**Adenylosuccinate synthetase (TCDM_08690), Trypanosoma cruzi [V5BBP4]**

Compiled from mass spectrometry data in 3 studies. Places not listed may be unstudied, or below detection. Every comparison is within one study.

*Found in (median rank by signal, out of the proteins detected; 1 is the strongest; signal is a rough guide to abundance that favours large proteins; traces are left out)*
cultured cells	rank 220 of 3200 (3 studies, 190 to 340)
cultured cells (Trypanosoma cruzi with Rattus norvegicus)	rank 260 of 3100 (1 study)
cultured cells	rank 500 of 1900 (1 study)

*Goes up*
metacyclic trypomastigotes vs epimastigotes — Trypanosoma cruzi Sylvio X10 metacyclic trypomastigotes purified from culture vs Trypanosoma cruzi Sylvio X10 epimastigotes from axenic culture — 1.6× (n=4)
cell-derived trypomastigotes vs epimastigotes — Trypanosoma cruzi Sylvio X10 cell culture-derived trypomastigotes from infected H9-C2 cardiomyocyte cultures vs Trypanosoma cruzi Sylvio X10 epimastigotes from axenic culture — 2× (n=4)